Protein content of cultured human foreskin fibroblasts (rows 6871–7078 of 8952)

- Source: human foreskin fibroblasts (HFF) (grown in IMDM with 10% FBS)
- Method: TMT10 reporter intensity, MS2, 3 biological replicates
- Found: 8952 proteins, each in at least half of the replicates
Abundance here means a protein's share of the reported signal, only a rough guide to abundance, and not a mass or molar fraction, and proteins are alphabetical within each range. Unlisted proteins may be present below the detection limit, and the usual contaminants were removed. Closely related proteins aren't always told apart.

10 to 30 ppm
- ACOX2 (Peroxisomal acyl-coenzyme A oxidase 2)
- ACTR6 (Actin-related protein 6)
- ADGRV1 (Adhesion G-protein coupled receptor V1)
- ADSS1 (Adenylosuccinate synthetase isozyme 1)
- AFTPH (Aftiphilin)
- AGFG2 (Arf-GAP domain and FG repeat-containing protein 2)
- AKIRIN2 (Akirin-2)
- ALDH1A2 (Retinal dehydrogenase 2)
- ALKBH8 (tRNA (carboxymethyluridine(34)-5-O)-methyltransferase ALKBH8)
- ANAPC16 (Anaphase-promoting complex subunit 16)
- ANGPT1 (Angiopoietin-1)
- ANKRD16 (Ankyrin repeat domain-containing protein 16)
- AOX1 (Aldehyde oxidase)
- AP3S2 (AP-3 complex subunit sigma-2)
- ARID4A (AT-rich interactive domain-containing protein 4A)
- ATF1 (Cyclic AMP-dependent transcription factor ATF-1)
- ATF6 (Cyclic AMP-dependent transcription factor ATF-6 alpha)
- ATF7 (Cyclic AMP-dependent transcription factor ATF-7)
- ATP5MJ (ATP synthase F(0) complex subunit j, mitochondrial)
- AZGP1 (Zinc-alpha-2-glycoprotein)
- AZI2 (5-azacytidine-induced protein 2)
- BLTP2 (Bridge-like lipid transfer protein family member 2)
- BOD1 (Biorientation of chromosomes in cell division protein 1)
- BRAF (Serine/threonine-protein kinase B-raf)
- BRF1 (Transcription factor IIIB 90 kDa subunit)
- BRI3BP (BRI3-binding protein)
- C2CD4C (C2 calcium-dependent domain-containing protein 4C)
- CACNB3 (Voltage-dependent L-type calcium channel subunit beta-3)
- CAMKMT (Calmodulin-lysine N-methyltransferase)
- CASTOR2 (Cytosolic arginine sensor for mTORC1 subunit 2)
- CCDC82 (Coiled-coil domain-containing protein 82)
- CDCA3 (Cell division cycle-associated protein 3)
- CENPK (Centromere protein K)
- CFAP418 (Cilia- and flagella-associated protein 418)
- CHPF (Chondroitin sulfate synthase 2)
- CLUAP1 (Clusterin-associated protein 1)
- CNNM2 (Metal transporter CNNM2)
- COLGALT2 (Procollagen galactosyltransferase 2)
- COX7B (Cytochrome c oxidase subunit 7B, mitochondrial)
- CRTC1 (CREB-regulated transcription coactivator 1)
- CRTC2 (CREB-regulated transcription coactivator 2)
- CTU1 (Cytoplasmic tRNA 2-thiolation protein 1)
- CYTH3 (Cytohesin-3)
- DCAF11 (DDB1- and CUL4-associated factor 11)
- DCUN1D4 (DCN1-like protein 4)
- DEF6 (Differentially expressed in FDCP 6 homolog)
- DENND2B (DENN domain-containing protein 2B)
- DENND5B (DENN domain-containing protein 5B)
- DEPDC7 (DEP domain-containing protein 7)
- DHRSX (Polyprenol dehydrogenase)
- DIS3L (DIS3-like exonuclease 1)
- DMWD (Dystrophia myotonica WD repeat-containing protein)
- DPH7 (Diphthine methyltransferase)
- DPY19L4 (Probable C-mannosyltransferase DPY19L4)
- DTNB (Dystrobrevin beta)
- DYNC2I1 (Cytoplasmic dynein 2 intermediate chain 1)
- E2F5 (Transcription factor E2F5)
- EFCAB14 (EF-hand calcium-binding domain-containing protein 14)
- EPDR1 (Mammalian ependymin-related protein 1)
- EPHB3 (Ephrin type-B receptor 3)
- EXT1 (Exostosin-1)
- FABP4 (Fatty acid-binding protein, adipocyte)
- FADD (FAS-associated death domain protein)
- FAM171A2 (Protein FAM171A2)
- FASTKD3 (FAST kinase domain-containing protein 3, mitochondrial)
- FBXW11 (F-box/WD repeat-containing protein 11)
- FBXW5 (F-box/WD repeat-containing protein 5)
- FGGY (FGGY carbohydrate kinase domain-containing protein)
- GAB1 (GRB2-associated-binding protein 1)
- GALNT17 (Polypeptide N-acetylgalactosaminyltransferase 17)
- GAMT (Guanidinoacetate N-methyltransferase)
- GPATCH2L (G patch domain-containing protein 2-like)
- GPBP1L1 (Vasculin-like protein 1)
- GREB1 (Protein GREB1)
- GSKIP (GSK3B-interacting protein)
- GTPBP8 (GTP-binding protein 8)
- HAX1 (HCLS1-associated protein X-1)
- HELZ2 (3'-5' exoribonuclease HELZ2)
- HSPB2 (Heat shock protein beta-2)
- IGLON5 (IgLON family member 5)
- IRF6 (Interferon regulatory factor 6)
- ITM2B (Integral membrane protein 2B)
- IVL (Involucrin)
- JMY (Junction-mediating and -regulatory protein)
- KAZN (Kazrin)
- KBTBD8 (Kelch repeat and BTB domain-containing protein 8)
- KCTD17 (BTB/POZ domain-containing protein KCTD17)
- KHDRBS2 (KH domain-containing, RNA-binding, signal transduction-associated protein 2)
- KIAA0586 (Protein TALPID3)
- KIF21B (Kinesin-like protein KIF21B)
- L3MBTL3 (Lethal(3)malignant brain tumor-like protein 3)
- LAGE3 (EKC/KEOPS complex subunit LAGE3)
- LGR4 (Leucine-rich repeat-containing G-protein coupled receptor 4)
- LIN7A (Protein lin-7 homolog A)
- LINGO1 (Leucine-rich repeat and immunoglobulin-like domain-containing nogo receptor-interacting protein 1)
- LPCAT4 (Lysophospholipid acyltransferase LPCAT4)
- LPIN1 (Phosphatidate phosphatase LPIN1)
- LRIF1 (Ligand-dependent nuclear receptor-interacting factor 1)
- LRP8 (Low-density lipoprotein receptor-related protein 8)
- LRRC4B (Leucine-rich repeat-containing protein 4B)
- LRRC8C (Volume-regulated anion channel subunit LRRC8C)
- LYRM2 (LYR motif-containing protein 2)
- M0R2C6 (serine--tRNA ligase)
- MAPT (Microtubule-associated protein tau)
- MCM10 (Protein MCM10 homolog)
- MCM9 (DNA helicase MCM9)
- MED13 (Mediator of RNA polymerase II transcription subunit 13)
- MEST (Mesoderm-specific transcript homolog protein)
- MITD1 (MIT domain-containing protein 1)
- MLF2 (Myeloid leukemia factor 2)
- MMP15 (Matrix metalloproteinase-15)
- MND1 (Meiotic nuclear division protein 1 homolog)
- MRPL30 (Large ribosomal subunit protein uL30m)
- MRPL41 (Large ribosomal subunit protein mL41)
- MSL3 (MSL complex subunit 3)
- MTF2 (Metal-response element-binding transcription factor 2)
- NACAD (NAC-alpha domain-containing protein 1)
- NADSYN1 (Glutamine-dependent NAD(+) synthetase)
- NDOR1 (NADPH-dependent diflavin oxidoreductase 1)
- NET1 (Neuroepithelial cell-transforming gene 1 protein)
- NOMO1 (BOS complex subunit NOMO1)
- NR2C2 (Nuclear receptor subfamily 2 group C member 2)
- PAN2 (PAN2-PAN3 deadenylation complex catalytic subunit PAN2)
- PCDHGA12 (Protocadherin gamma-A12)
- PCDHGB5 (Protocadherin gamma-B5)
- PCDHGB7/PCDHGB2 (Protocadherin gamma-B7)
- PCGF2 (Polycomb group RING finger protein 2)
- PKP3 (Plakophilin-3)
- PLAT (Tissue-type plasminogen activator)
- POLR2F (DNA-directed RNA polymerases I, II, and III subunit RPABC2)
- POLR3H (DNA-directed RNA polymerase III subunit RPC8)
- POMGNT1 (Protein O-linked-mannose beta-1,2-N-acetylglucosaminyltransferase 1)
- POTEI (POTE ankyrin domain family member I)
- PPCDC (Phosphopantothenoylcysteine decarboxylase)
- PPFIA4 (Liprin-alpha-4)
- PPP4R4 (Serine/threonine-protein phosphatase 4 regulatory subunit 4)
- PPT2 (Lysosomal thioesterase PPT2)
- PSMB9 (Proteasome subunit beta type-9)
- PTN (Pleiotrophin)
- PTP4A2 (Protein tyrosine phosphatase type IVA 2)
- PTRH1 (Peptidyl-tRNA hydrolase)
- RAB11FIP4 (Rab11 family-interacting protein 4)
- RANBP10 (Ran-binding protein 10)
- RAPGEF1 (Rap guanine nucleotide exchange factor 1)
- RC3H2 (Roquin-2)
- RCE1 (CAAX prenyl protease 2)
- RCHY1 (RING finger and CHY zinc finger domain-containing protein 1)
- REXO1 (RNA exonuclease 1 homolog)
- RGS12 (Regulator of G-protein signaling 12)
- RHBDF2 (Inactive rhomboid protein 2)
- RIC1 (Guanine nucleotide exchange factor subunit RIC1)
- RNASEH2C (Ribonuclease H2 subunit C)
- RNF216 (E3 ubiquitin-protein ligase RNF216)
- SAC3D1 (SAC3 domain-containing protein 1)
- SASS6 (Spindle assembly abnormal protein 6 homolog)
- SAT2 (Thialysine N-epsilon-acetyltransferase)
- SCUBE1 (Signal peptide, CUB and EGF-like domain-containing protein 1)
- SETD6 (N-lysine methyltransferase SETD6)
- SFXN2 (Sideroflexin-2)
- SGF29 (SAGA-associated factor 29)
- SH3GL3 (Endophilin-A3)
- SHFL (Shiftless antiviral inhibitor of ribosomal frameshifting protein)
- SLC11A2 (Natural resistance-associated macrophage protein 2)
- SLC2A10 (Solute carrier family 2, facilitated glucose transporter member 10)
- SLC43A3 (Equilibrative nucleobase transporter 1)
- SLC5A6 (Sodium-dependent multivitamin transporter)
- SMOC1 (SPARC-related modular calcium-binding protein 1)
- SNTA1 (Alpha-1-syntrophin)
- SPHK1 (Sphingosine kinase 1)
- SRF (Serum response factor)
- ST3GAL1 (CMP-N-acetylneuraminate-beta-galactosamide-alpha-2,3-sialyltransferase 1)
- ST6GAL1 (Beta-galactoside alpha-2,6-sialyltransferase 1)
- STAP2 (Signal-transducing adaptor protein 2)
- STX10 (Syntaxin-10)
- STYX (Serine/threonine/tyrosine-interacting protein)
- SYT7 (Synaptotagmin-7)
- TAF10 (Transcription initiation factor TFIID subunit 10)
- TBC1D10A (TBC1 domain family member 10A)
- THAP11 (THAP domain-containing protein 11)
- TIMM29 (Mitochondrial import inner membrane translocase subunit Tim29)
- TMCC1 (Transmembrane and coiled-coil domains protein 1)
- TNFRSF10B (Tumor necrosis factor receptor superfamily member 10B)
- TNKS (Poly [ADP-ribose] polymerase tankyrase-1)
- TRIM13 (E3 ubiquitin-protein ligase TRIM13)
- TRNAU1AP (tRNA selenocysteine 1-associated protein 1)
- TSC22D3 (TSC22 domain family protein 3)
- TSEN54 (tRNA-splicing endonuclease subunit Sen54)
- TXN2 (Thioredoxin, mitochondrial)
- UBE2B (Ubiquitin-conjugating enzyme E2 B)
- UBE2J2 (Ubiquitin-conjugating enzyme E2 J2)
- UBE2L6 (Ubiquitin/ISG15-conjugating enzyme E2 L6)
- VAMP2 (Vesicle-associated membrane protein 2)
- VAMP8 (Vesicle-associated membrane protein 8)
- VGF (Neurosecretory protein VGF)
- VMA21 (Vacuolar ATPase assembly integral membrane protein VMA21)
- YIPF4 (Protein YIPF4)
- ZBTB3 (Zinc finger and BTB domain-containing protein 3)
- ZFX/ZFY (Zinc finger X-chromosomal protein)
- ZHX3 (Zinc fingers and homeoboxes protein 3)
- ZNF146 (Zinc finger protein OZF)
- ZNF511 (Zinc finger protein 511)
- ZNF593 (Zinc finger protein 593)
- ZNF627 (Zinc finger protein 627)
- ZNF706 (Zinc finger protein 706)
- ZNF768 (Zinc finger protein 768)
- ZNF85 (Zinc finger protein 85)
- ZSCAN18 (Zinc finger and SCAN domain-containing protein 18)
- ZSCAN26 (Zinc finger and SCAN domain-containing protein 26)